Title: Pseudomonas putida tgt (Queuine tRNA-ribosyltransferase)

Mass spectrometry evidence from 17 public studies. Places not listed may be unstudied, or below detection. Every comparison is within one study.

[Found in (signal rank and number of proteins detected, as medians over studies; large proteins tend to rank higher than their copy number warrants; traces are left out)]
cultured cells; rank 650 of 2000 (16 studies, middle half 510 to 710)

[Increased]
2-aminoethylphosphonate as sole phosphorus source vs low phosphate [membrane-enriched fraction of cultured Pseudomonas putida BIRD-1 ΔaepXVW mutant cells]: 2.7x (n=3)

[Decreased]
acetate vs glucose as carbon source [Pseudomonas putida KT2440 wild-type strain cultures]: 1.7x (n=3)
CRISPRi PP_0751+PP_4191 vs control strain [Pseudomonas putida KT2440 CRISPRi strains engineered for isoprenol production]: 1.9x (n=3)